# SUP35 Eukaryotic peptide chain release factor GTP-binding subunit, Saccharomyces cerevisiae

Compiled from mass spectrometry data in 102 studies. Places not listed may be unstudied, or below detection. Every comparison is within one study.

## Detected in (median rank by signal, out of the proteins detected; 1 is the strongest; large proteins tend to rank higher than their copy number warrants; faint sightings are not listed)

  cultured cells | #400 of 2900 (89 studies, middle half 330 to 550)
  meiotic cells | #520 of 2600 (1 study)
  colonies | #590 of 2500 (1 study)

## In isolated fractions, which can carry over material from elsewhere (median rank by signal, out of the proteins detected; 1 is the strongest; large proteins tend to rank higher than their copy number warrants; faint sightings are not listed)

  cultured cells, crude membranes | #65 of 3500 (1 study)
  cultured cells, chromatin | #120 of 4300 (2 studies, 25 to 210)
  cultured cells, 78,000 g pellet | #110 of 2800 (1 study)
  cultured cells, carbonate-washed membranes | #120 of 2900 (1 study)
  cultured cells, 24,000 g pellet | #130 of 3400 (1 study)
  cultured cells, 12,000 g pellet | #150 of 3600 (1 study)
  cultured cells, 6,000 g pellet | #190 of 4000 (1 study)
  cultured cells, 1,000 g pellet | #190 of 3900 (1 study)
  cultured cells, cytosol | #160 of 2600 (1 study)
  cultured cells, 3,000 g pellet | #230 of 3900 (1 study)
  cultured cells, insoluble fraction | #260 of 3000 (2 studies, 180 to 340)
  cultured cells, ER membranes, Rtn1 immunoisolation | #250 of 2300 (1 study)
  cultured cells, ER membranes, Elo3 immunoisolation | #330 of 2100 (1 study)
  cultured cells, pellet fraction (high molecular weight complexes) | #230 of 830 (1 study)
  cultured cells, polysome fraction F4 | #230 of 810 (1 study)
  cultured cells, soluble fraction | #380 of 2200 (4 studies, 300 to 780)
  cultured cells, polysome fraction F3 | #250 of 840 (1 study)
  cultured cells, nucleus | #580 of 3400 (2 studies, 500 to 660)
  cultured cells, mitochondria | #1000 of 3500 (2 studies, 860 to 1200)

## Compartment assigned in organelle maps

  cytosol | yeast cells

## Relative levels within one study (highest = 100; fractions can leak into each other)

  fractions of cultured cells: crude membranes 100, carbonate-washed membranes 75, whole 73, ER membranes, Rtn1 immunoisolation 54
  fractions of cultured cells: 78,000 g pellet 100, 24,000 g pellet 49, cytosol 42, 1,000 g pellet 37, down to 6,000 g pellet 31

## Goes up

  shaking vs static culture, in Saccharomyces cerevisiae yeast cells grown in YPD medium: 1.7x (n=3)

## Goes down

  46 °C for 30 min vs 25 °C, in soluble fraction of Saccharomyces cerevisiae cultures: 2.3x (n=3)
  42 °C for 60 min vs 25 °C, Hsf1-depleted Msn2/4-deleted cells, in Saccharomyces cerevisiae cells: 1.6x (n=3)

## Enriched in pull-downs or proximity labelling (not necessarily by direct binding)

  Dhh1-TAP pull-down vs total extract, in TAP-tag purifications from Saccharomyces cerevisiae cells vs total protein extract of Saccharomyces cerevisiae cells: 3x (n=3)
  Lsm1-TAP pull-down vs total extract, in TAP-tag purifications from Saccharomyces cerevisiae cells vs total protein extract of Saccharomyces cerevisiae cells: 16x (n=3)
  Pab1-TAP pull-down vs total extract, in TAP-tag purifications from Saccharomyces cerevisiae cells vs total protein extract of Saccharomyces cerevisiae cells: 14x (n=3)
  Pat1-TAP pull-down vs total extract, in TAP-tag purifications from Saccharomyces cerevisiae cells vs total protein extract of Saccharomyces cerevisiae cells: 11x (n=3)
  Taf2-Flag pull-down vs untagged strain, in anti-FLAG pull-downs from Saccharomyces cerevisiae cells: 7x (n=3)
  His-Hsc82 pull-down vs untagged strain pull-down, in cobalt-affinity pull-downs from UV-irradiated Saccharomyces cerevisiae W303 cells: 2.1x (n=3)

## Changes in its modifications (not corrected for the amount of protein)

  S148 phosphorylation (P05453): rapamycin for 1 h vs untreated, in npr1 deletion cells, in Saccharomyces cerevisiae cells grown in synthetic dextrose complete medium: 1.7x lower (n=3)
  S149 phosphorylation (P05453): nitrogen starvation vs exponential growth, wild type, in Saccharomyces cerevisiae wild-type cells grown in synthetic dextrose complete medium: 1.5x lower (n=6)
  S150 phosphorylation (P05453): nitrogen starvation vs exponential growth, wild type, in Saccharomyces cerevisiae wild-type cells grown in synthetic dextrose complete medium: 3.6x lower (n=6)
  S223 phosphorylation (P05453): rapamycin for 1 h vs untreated, in npr1 deletion cells, in Saccharomyces cerevisiae cells grown in synthetic dextrose complete medium: 4.3x higher (n=3)
  S571 phosphorylation (P05453): starvation vs exponential growth, in Saccharomyces cerevisiae BY4741 cells: 1.8x lower (n=2)
  T206 phosphorylation (P05453): rapamycin for 1 h vs untreated, in npr1 deletion cells, in Saccharomyces cerevisiae cells grown in synthetic dextrose complete medium: 1.5x higher (n=3)